**Dhrs7b (Dehydrogenase/reductase SDR family member 7B), Mus musculus**

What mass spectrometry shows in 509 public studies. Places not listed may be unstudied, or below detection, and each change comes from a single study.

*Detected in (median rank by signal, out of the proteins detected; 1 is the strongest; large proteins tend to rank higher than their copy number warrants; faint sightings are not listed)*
- gonadal white adipocytes | no. 240 of 7600 (1 study)
- liver-recruited macrophages | no. 260 of 4600 (1 study)
- alveolar macrophages | no. 290 of 4000 (1 study)
- N9 microglia | no. 540 of 6300 (1 study)
- gonadal adipose tissue | no. 560 of 6400 (1 study)
- brown adipose tissue | no. 530 of 4300 (11 studies, middle half 520 to 660)
- NSC-34 cells | no. 660 of 6300 (1 study)
- intestinal villus | no. 300 of 1000 (1 study)
- adipose tissue | no. 790 of 6500 (1 study)
- small intestine epithelium | no. 710 of 4200 (2 studies, 650 to 770)
- triceps brachii muscle | no. 490 of 2000 (1 study)
- gonadal white adipose tissue | no. 360 of 1000 (1 study)
- intestinal crypts | no. 750 of 3800 (2 studies, 690 to 800)
- subcutaneous white adipose tissue | no. 990 of 6100 (3 studies, 510 to 2300)
- hepatocytes | no. 900 of 4900 (4 studies, 630 to 1700)
- subcutaneous adipose tissue | no. 1000 of 6200 (2 studies, 540 to 1500)
- epididymal white adipose tissue | no. 900 of 4800 (5 studies, 570 to 1000)
- intestinal crypt (Paneth cell-enriched) | no. 440 of 1000 (1 study)
- Y1 cells | no. 820 of 3400 (1 study)
- MH22a cells | no. 1100 of 6300 (1 study)
- colon epithelium (Mus musculus with Citrobacter rodentium) | no. 1200 of 6300 (1 study)
- thoracic aorta | no. 1400 of 7900 (1 study)
- cortical astrocytes | no. 1300 of 6500 (1 study)
- visceral adipose tissue | no. 1300 of 6300 (2 studies, 680 to 1900)
- ileum | no. 1400 of 6100 (1 study)
- pancreatic cancer organoids | no. 1300 of 5100 (1 study)
- cardiomyocytes | no. 1400 of 5800 (2 studies, 1100 to 1600)
- intestinal epithelial cells | no. 1600 of 7300 (1 study)
- primary hepatocytes | no. 1300 of 4900 (2 studies, 1100 to 1500)
- IMG microglial cells | no. 1700 of 7700 (2 studies, 1600 to 1700)
- proximal colon | no. 1500 of 5900 (1 study)
- Neuro-2a cells | no. 1600 of 6900 (3 studies, 1600 to 2500)
- KP-1 cells | no. 1200 of 3600 (1 study)
- round spermatids | no. 1500 of 6100 (2 studies, 1500 to 1600)
- dorsal root ganglion | no. 1700 of 7900 (3 studies, 1600 to 2600)
- hippocampal neurons | no. 1700 of 7300 (2 studies, 1600 to 1800)
- intestinal smooth muscle | no. 640 of 960 (1 study)
- Th17 cells | no. 1600 of 6000 (1 study)
- dentate gyrus | no. 1400 of 4700 (1 study)
- intestine | no. 1800 of 7600 (3 studies, 1700 to 2200)
- jejunum | no. 1600 of 5400 (3 studies, 960 to 2000)
- intestinal organoids | no. 1500 of 5300 (2 studies, 1400 to 1700)
- J774A.1 cells | no. 1600 of 5900 (1 study)
- sperm | no. 1400 of 4200 (3 studies, 1300 to 1400)
- CGR8 cells | no. 1700 of 6000 (1 study)
- pluripotent stem cells | no. 1800 of 7000 (1 study)
- immortalized macrophages | no. 1500 of 4900 (1 study)
- cultured microglia | no. 1900 of 7000 (1 study)
- small intestine | no. 1700 of 6000 (2 studies, 1400 to 2100)
- spinal cord stem cell cultures | no. 1600 of 4900 (1 study)
- Hepa 1-6 cells | no. 1800 of 6100 (2 studies)
- C2C12 cells | no. 1800 of 6100 (2 studies, 1300 to 2200)
- microglia | no. 1800 of 6000 (9 studies, middle half 1500 to 2500)
- astrocytes | no. 1900 of 6800 (2 studies, 1300 to 2500)
- skeletal muscle fibers | no. 990 of 1800 (1 study)
- B16-F10 cells | no. 2000 of 7400 (1 study)
- pancreatic cancer cells | no. 2000 of 7100 (1 study)
- KPK cells | no. 1400 of 3700 (1 study)
- LM3 cells | no. 1800 of 5800 (1 study)
- B16 cells | no. 1800 of 5600 (1 study)
- kidney tubules | no. 1900 of 6100 (2 studies, 1800 to 1900)
- splenic red pulp macrophages | no. 1900 of 6400 (1 study)
- midbrain | no. 1800 of 5100 (1 study)
- spermatogonia | no. 1900 of 5900 (2 studies, 1700 to 2100)
- distal colon | no. 2000 of 6000 (1 study)
- gastruloids | no. 1800 of 5000 (1 study)
- heart left ventricle | no. 1700 of 4600 (4 studies, 1300 to 2500)
- testis | no. 2000 of 5900 (7 studies, 1400 to 2400)
- CD8+ T cells | no. 2100 of 6800 (8 studies, middle half 1800 to 3100)
- cancer-associated fibroblasts | no. 1900 of 5500 (1 study)
- spinal cord macrophages | no. 2400 of 8400 (1 study)
- C2C12 myotubes | no. 1900 of 5300 (2 studies, 1100 to 2800)
- Pfa1 cells | no. 1700 of 4100 (1 study)
- bone marrow-derived macrophages | no. 2100 of 6300 (6 studies, 1800 to 3000)
- forebrain | no. 2300 of 7600 (1 study)
- skeletal muscle | no. 1600 of 3600 (9 studies, middle half 1300 to 2000)
- thymus | no. 2400 of 7900 (2 studies, 2300 to 2500)
- olfactory bulb | no. 1600 of 3600 (1 study)
- paw skin | no. 2300 of 6900 (2 studies, 2200 to 2400)
- small cell lung cancer cells | no. 2100 of 5700 (1 study)
- bone marrow-derived dendritic cells | no. 1400 of 2600 (1 study)
- liver | no. 2000 of 5200 (70 studies, middle half 1700 to 2400)
- kidney | no. 2000 of 5200 (21 studies, middle half 1600 to 2200)
- cecum | no. 1800 of 4200 (1 study)
- retina | no. 2200 of 6100 (5 studies, 1100 to 3300)
- bone marrow-derived dendritic cells (Mus musculus with Murine coronavirus) | no. 1400 of 2600 (1 study)
- colon epithelial cells | no. 1900 of 4700 (5 studies, 800 to 3000)
- pancreas | no. 2400 of 7400 (2 studies, 2300 to 2500)
- AML12 cells | no. 1800 of 4100 (3 studies, 1500 to 1900)
- brain endothelial cells | no. 2000 of 4900 (4 studies, 1500 to 2500)
- RAW264.7 cells | no. 2100 of 5300 (3 studies, 1900 to 2200)
- embryonic fibroblasts | no. 2400 of 6500 (18 studies, middle half 1700 to 2900)
- gastrocnemius muscle | no. 1800 of 3800 (4 studies, 1200 to 2200)
- gastric epithelial cells | no. 1900 of 4400 (1 study)
- pancreatic epithelial cells | no. 2200 of 5400 (1 study)
- primary myoblasts | no. 2100 of 5000 (2 studies, 2000 to 2200)
- heart | no. 2000 of 4500 (21 studies, middle half 1800 to 2300)
- lung tumor | no. 2200 of 5500 (1 study)
- blastocyst | no. 2100 of 5200 (2 studies, 1800 to 2400)
- right ventricle | no. 2100 of 4900 (3 studies, 2100 to 2800)
- lung | no. 2300 of 6200 (12 studies, middle half 2100 to 2700)
- cortex | no. 2400 of 6700 (1 study)
- quadriceps muscle | no. 2100 of 4700 (2 studies, 2000 to 2100)
- hematopoietic progenitor cells | no. 2500 of 6600 (1 study)
- macrophages | no. 2300 of 5500 (2 studies, 1900 to 2600)
- aorta | no. 2000 of 4200 (2 studies, 1900 to 2000)
- skin | no. 2300 of 5500 (2 studies, 1800 to 2800)
- thalamus | no. 2900 of 8800 (1 study)
- glomeruli | no. 3000 of 9700 (1 study)
- peritoneal macrophages | no. 2500 of 6800 (1 study)
- embryonic stem cells | no. 2200 of 5000 (23 studies, middle half 1900 to 2400)
- MIN6 cells | no. 2300 of 5600 (2 studies, 1600 to 3100)
- activated CD4+ T cells | no. 2100 of 4600 (2 studies, 1400 to 2900)
- cerebellum | no. 2500 of 6300 (6 studies, 1500 to 4500)
- sciatic nerve | no. 2600 of 7000 (3 studies, 2000 to 2800)
- pancreatic islets | no. 2900 of 8400 (3 studies, 2700 to 3500)
- colon | no. 2100 of 4400 (8 studies, middle half 2100 to 2300)
- mIMCD-3 cells | no. 2300 of 5100 (2 studies, 2100 to 2400)
- cultured hippocampal neurons | no. 2100 of 4400 (1 study)
- osteoclasts | no. 1900 of 3400 (1 study)
- cortical cultures | no. 2100 of 4200 (1 study)
- muscle satellite cells | no. 1700 of 2700 (1 study)
- Th2 cells | no. 2800 of 7200 (2 studies, 1400 to 4200)
- MEF cells | no. 2400 of 5100 (1 study)
- left ventricle | no. 2300 of 4800 (5 studies, 1200 to 3100)
- cytotoxic T cells | no. 2700 of 6600 (5 studies, 1300 to 3100)
- oocytes | no. 2000 of 3700 (3 studies, 1900 to 2500)
- soleus muscle | no. 2400 of 4900 (4 studies, 2000 to 2900)
- bEnd.3 cells | no. 2500 of 5300 (2 studies, 2200 to 2800)
- lymph node fibroblastic reticular cells | no. 1800 of 2800 (1 study)
- T cells | no. 2800 of 6800 (2 studies, 2600 to 3000)
- spinal cord neural stem cells | no. 2500 of 5400 (1 study)
- activated splenocytes | no. 2400 of 5000 (1 study)
- fetal liver HSPCs | no. 2100 of 3800 (1 study)
- NCU10K cells | no. 2100 of 3600 (1 study)
- right atrium | no. 2600 of 5500 (2 studies, 2500 to 2700)
- neural stem cells | no. 2800 of 6500 (2 studies, 2600 to 3000)
- cardiac outflow tract | no. 2800 of 6200 (1 study)
- fibroblasts | no. 2800 of 6400 (2 studies, 2500 to 3100)
- hepatoma cells | no. 3300 of 8600 (1 study)
- blood myeloid cells | no. 2700 of 6000 (1 study)
- submandibular gland | no. 2200 of 3900 (1 study)
- left atrium | no. 2600 of 5300 (2 studies)
- tibialis anterior muscle | no. 2000 of 3000 (1 study)
- tenocytes | no. 2800 of 6200 (1 study)
- LLC cells | no. 2600 of 5500 (1 study)
- Hoxb8 progenitor cells | no. 2500 of 4800 (1 study)
- large intestine | no. 3100 of 7300 (1 study)
- cortical cultures (Mus musculus with Human alphaherpesvirus 1) | no. 2300 of 4100 (1 study)
- hippocampus | no. 2600 of 5300 (21 studies, middle half 2300 to 2800)
- glomerulus | no. 2600 of 5100 (4 studies, 2500 to 2900)
- Hoxb8-derived macrophages | no. 2400 of 4300 (1 study)
- lens | no. 2100 of 3200 (1 study)
- striatum | no. 3000 of 6700 (4 studies, 1700 to 3200)
- Hoxb8-derived neutrophils | no. 2300 of 3900 (1 study)
- cerebral cortex | no. 3000 of 6600 (7 studies, 900 to 3300)
- stomach | no. 3300 of 7700 (3 studies, 2000 to 3500)
- cortical neurons | no. 2900 of 6000 (5 studies, 1800 to 3200)
- BV-2 cells | no. 2900 of 6200 (3 studies, 2200 to 3100)
- brain | no. 2900 of 6000 (25 studies, middle half 2500 to 3200)
- calvarial osteoblasts | no. 2600 of 4800 (1 study)
- forebrain excitatory neurons | no. 2600 of 4700 (1 study)
- 3T3-L1 adipocytes | no. 2100 of 3000 (1 study)
- granulosa cells | no. 2200 of 3200 (1 study)
- GT1-7 cells | no. 2500 of 4200 (1 study)
- podocytes | no. 2800 of 5500 (2 studies, 1900 to 3800)
- reprogrammed hepatocytes | no. 2400 of 3800 (1 study)
- skin fibroblasts | no. 2800 of 5400 (1 study)
- embryo head | no. 3300 of 7400 (1 study)
- NIH-3T3 cells | no. 2700 of 4900 (5 studies, 2400 to 3600)
- activated B cells | no. 3400 of 7800 (2 studies, 3200 to 3700)
- preosteoclasts | no. 2900 of 5600 (1 study)
- ovary | no. 3200 of 6900 (2 studies, 2100 to 4400)
- pericytes | no. 2800 of 5000 (1 study)
- BMA3.1A7 cells | no. 2900 of 5500 (1 study)
- spleen | no. 3400 of 7500 (9 studies, middle half 2600 to 3500)
- glomerular endothelial cells | no. 2500 of 4000 (1 study)
- neural retina | no. 3200 of 6200 (2 studies, 2600 to 3700)
- hypothalamus | no. 3200 of 6300 (5 studies, 2300 to 3500)
- bone marrow | no. 3600 of 7600 (2 studies, 2900 to 4300)
- MutuDC cells | no. 3300 of 6400 (1 study)
- B cells | no. 3400 of 6800 (2 studies, 3200 to 3700)
- prefrontal cortex | no. 3100 of 5600 (4 studies, 1500 to 4300)
- spermatocytes | no. 3600 of 7000 (1 study)
- embryo | no. 3200 of 5700 (1 study)
- sublingual gland | no. 2700 of 3900 (1 study)
- primary neurons | no. 4200 of 9200 (1 study)
- somites | no. 3800 of 7500 (1 study)
- spleen B cells | no. 3400 of 5900 (2 studies, 3200 to 3600)
- lymph node T cells | no. 3700 of 7000 (1 study)
- γδT17 cells | no. 3500 of 6100 (1 study)
- lung adenocarcinoma cells | no. 3300 of 5500 (1 study)
- frontal cortex | no. 2900 of 4200 (1 study)
- muscle stem cells | no. 3700 of 6900 (1 study)
- natural killer cells | no. 3100 of 4600 (1 study)
- mini-oocytes | no. 3600 of 6000 (1 study)
- head | no. 3500 of 5800 (1 study)
- iKras PDAC cells | no. 3300 of 5100 (1 study)
- naive CD4+ T cells | no. 3100 of 4500 (1 study)
- anterior presomitic mesoderm | no. 4100 of 7500 (1 study)
- diaphragm | no. 3700 of 6100 (1 study)
- colon (Mus musculus with Citrobacter rodentium) | no. 3200 of 4700 (1 study)
- liver sinusoidal endothelial cells | no. 3800 of 6500 (1 study)
- CD4+ T cells | no. 4000 of 7100 (6 studies, 2800 to 5000)
- posterior presomitic mesoderm | no. 4200 of 7400 (1 study)
- Ba/F3 cells | no. 3600 of 5300 (2 studies, 3200 to 4000)
- mammary xenograft tumor (Homo sapiens with Mus musculus) | no. 4900 of 8300 (1 study)
- lung fibroblasts | no. 4500 of 7100 (1 study)
- kidney glomerulus | no. 5100 of 8800 (1 study)
- blood progenitor cells | no. 5000 of 8300 (1 study)
- mast cells | no. 4500 of 6600 (1 study)
- ML-1 cells | no. 4600 of 7000 (1 study)

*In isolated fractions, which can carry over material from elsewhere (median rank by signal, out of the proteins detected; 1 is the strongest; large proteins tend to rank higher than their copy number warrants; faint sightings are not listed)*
- hippocampus, P2 membrane fraction | no. 130 of 2900 (1 study)
- gonadal white adipocytes, culture medium | no. 290 of 6900 (1 study)
- adipocytes, extracellular vesicles | no. 160 of 1800 (1 study)
- B16-F10 cells, protein aggregates | no. 190 of 1400 (1 study)
- intestine, integral membranes | no. 280 of 1900 (1 study)
- brown adipose tissue, mitochondria | no. 440 of 2700 (2 studies, 300 to 590)
- lung, extracellular vesicles | no. 580 of 2600 (1 study)
- brown adipocytes, mitochondria | no. 710 of 3200 (1 study)
- C2C12 cells, nucleus | no. 980 of 5800 (1 study)
- embryonic stem cells, nucleus | no. 1100 of 6700 (1 study)
- lung, integral membranes | no. 630 of 2200 (1 study)
- hippocampus, synaptosomes | no. 1100 of 5600 (2 studies, 96 to 2200)
- brain microvessels, microvascular fragments | no. 1500 of 9100 (1 study)
- heart, membranes | no. 1100 of 4900 (1 study)
- bone marrow, membranes | no. 1500 of 8500 (1 study)
- stem cells, chromatin | no. 1200 of 4300 (1 study)
- pluripotent stem cells, chromatin | no. 1500 of 5600 (1 study)
- brain endothelial cells, extracellular vesicles | no. 1400 of 4900 (1 study)
- liver, cytoplasm | no. 2000 of 6600 (1 study)

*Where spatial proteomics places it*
- endoplasmic reticulum | cortical neurons, kidney, liver, tibialis anterior muscle

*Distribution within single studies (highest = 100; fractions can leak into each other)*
- right ventricle 100, right atrium 77, left atrium 65, left ventricle 36
- kidney 100, liver 72, brain 55
- intestinal villus 100, intestinal crypt (Paneth cell-enriched) 64, intestinal smooth muscle 38
- kidney 100, lung 95, spleen 13, thymus 11
- blastocyst 100, morula 68, 8-cell embryo 44, 4-cell embryo 40, down to MII oocytes 34
- subcutaneous white adipose tissue 100, gonadal adipose tissue 93, stomach 18, kidney 17, down to heart 9
- fractions of neural stem cells: nucleus 100, whole 60, cytosol 21
- fractions of 4T1 cells: motile vesicles 100, 2800 g pellet 83, blebbisomes 65, large extracellular vesicles 20, down to small extracellular vesicles 3

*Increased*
- cold (6 °C) for 24 h vs thermoneutrality (30 °C) [crude mitochondrial fraction from brown adipose tissue of adult mice]: 1.6x (n=3)
- CD3/CD28 activation for 48 h vs non-stimulated, empty vector [primary CD4+ T cells from mice transduced with an empty vector]: 1.5x (n=4)
- Ssbp1 knockout vs control [ultrapure mitochondria isolated from hearts of 17-week-old mice]: 1.3x (n=5)
- differentiated enterocyte-like state (Wnt inhibition with IWP-2) vs crypt-like state (Wnt stimulation with CHIR99021) [mini-gut organoids grown from mouse Lgr5+ intestinal stem cells in Matrigel]: 1.7x (n=3)
- differentiated (Wnt inhibition, IWP-2) vs crypt-like (Wnt stimulation, CHIR99021) [mini-gut organoids grown in Matrigel from mouse Lgr5+ intestinal stem cells]: 1.7x (n=3)
- 4 weeks vs 1 week of age [kidney of C57BL/6J mice]: 1.9x (n=10)
- lanifibranor (30 mg/kg, 21 days) vs vehicle [liver of female Lal-/- (lysosomal acid lipase-deficient) mice]: 1.9x (n=4)
- hepatocyte-specific Atg7 knockout vs control [cytoplasmic fraction of livers from 3-month-old C57BL/6 mice]: 1.8x
- hepatocyte Atg7 knockout with p62 S351A vs control [cytoplasmic fraction of livers from 3-month-old C57BL/6 mice]: 1.9x
- hepatocyte Atg7 knockout with p62 T352A vs control [cytoplasmic fraction of livers from 3-month-old C57BL/6 mice]: 1.7x
- high-fat diet vs low-fat diet [liver of mice]: 1.6x (n=5)
- valinomycin vs vehicle [mouse NIH-3T3 fibroblasts]: quantified only in Valinomycin (n=3)
- beta-cell Vps41 knockout vs floxed control [pancreatic islets of female mice]: 1.8x (n=3)
- 24 h 2D culture of primary hepatocytes vs whole liver [primary hepatocytes isolated from liver of adult male C57BL/6NTac mice and 2D-cultured vs liver of adult male C57BL/6NTac mice]: 8.6x (n=8)
- zygotene vs leptotene spermatocytes [sorted male germ cells from mouse testis]: 2.1x (n=3)
- high-fat diet vs control diet [subcutaneous white adipose tissue of adult male C57BL/6 mice]: 3.2x (n=6)
- high-fat diet in low responders vs control diet [subcutaneous white adipose tissue of adult male C57BL/6 mice]: 2x (n=5)
- cold (5 °C) vs thermoneutral (30 °C), 3 weeks [subcutaneous white adipose tissue of male C57BL/6J mice]: 1.9x (n=5)
- high-fat diet vs control diet [visceral white adipose tissue of adult male C57BL/6 mice]: 1.6x (n=6)
- 5% protein vs 20% protein diet, both high-carbohydrate, wild type [white adipose tissue of mice]: 1.7x (n=4)

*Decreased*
- Lactobacillus reuteri lysate vs untreated, day 8 of differentiation [3T3-L1 adipocytes differentiated in culture]: 3.9x (n=4)
- wild-type C. rodentium-attached cells (6 dpi) vs uninfected [EpCAM+ colonic epithelial cells sorted from distal colon of C57BL/6 mice]: 1.8x (n=3)
- CRM12 C. rodentium-attached cells (6 dpi) vs uninfected [EpCAM+ colonic epithelial cells sorted from distal colon of C57BL/6 mice]: 1.5x (n=3)
- 4 weeks high-fat diet then 4 weeks chow vs 8 weeks regular chow [epididymal visceral white adipose tissue of mice]: 1.9x (n=5)
- medium from Atg7 knockout adipocytes vs medium from wild type adipocytes, both on high-fat diet [medium conditioned for 24 h by gonadal white adipose tissue adipocytes from high-fat-diet-fed mice]: 6.4x (n=4)
- heterozygous Chchd10 mutant knock-in vs wild type [heart tissue of mice]: 1.4x (n=4)
- unilateral ureteral obstruction vs sham operation [kidney of adult mice]: 2.3x (n=5)
- ethanol vs untreated, in wild-type cells [mouse kidney medullary (KM) cells]: quantified only in WT untreated (n=3)
- ethanol vs untreated, in Bbs4 knockout cells [mouse kidney medullary (KM) cells]: quantified only in Bbs4 KO untreated (n=3)
- postnatal day 10 vs day 5 [oocytes isolated from mouse ovaries]: 1.6x (n=6)
- postnatal day 15 vs day 10 [oocytes isolated from mouse ovaries]: 1.7x (n=6)
- IFN-γ activation vs resting [phagosomes isolated from RAW264.7 mouse macrophages]: 2.7x (n=3)
- Pkp2 conditional knockout vs control [right ventricle of mice]: 1.4x (n=5)
- smooth muscle-specific LRP1 knockout vs wild type [superior mesenteric artery of 14-week-old mice]: quantified only in wild type (n=4)

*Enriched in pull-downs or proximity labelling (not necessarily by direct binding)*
- FAM134B1/FAM134B2 complex pull-down vs uninduced control [BiCAP GFP-trap pull-downs of FAM134B1-Venus fragment complexes from C2C12 myotubes]: 3.3x (n=4)

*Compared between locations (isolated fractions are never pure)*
- MoVes vs small EVs [extracellular vesicles from mouse 4T1 breast cancer cells]: 40x higher (n=3)
- MoVes vs large EVs [extracellular vesicles from mouse 4T1 breast cancer cells]: 4.5x higher (n=3)
- brain capillary fraction vs whole brain lysate [Mus musculus]: 1.6x higher (n=4)
- crypt region (Paneth cell-enriched) vs smooth muscle [laser-capture microdissected regions of mouse small intestine]: 1.7x higher (n=3)
- kidney vs brain [Mus musculus]: 1.8x higher (n=2)
- kidney vs brain [Mus musculus]: 1.7x higher (n=2)
- kidney vs liver, ZT4 [Mus musculus nuclear extract]: 1.5x lower (n=3)
- left atrium vs left ventricle [heart tissue of mice]: 1.8x higher (n=3)
- lobule layer 8 vs lobule layer 1 [hepatocytes sorted by CD73 and E-cadherin from mouse liver]: 2.9x lower (n=5)
- liver vs brain [Mus musculus]: 1.3x higher (n=2)
- liver vs brain [Mus musculus]: 1.4x higher (n=2)
- nucleus vs whole cell input [mouse neural stem cells]: 1.6x higher (n=4)
- nucleus vs cytosol [mouse neural stem cells]: 4.5x higher (n=4)
- outer nuclear layer vs photoreceptor segments, in control mice [Mus musculus]: 2.8x lower (n=6)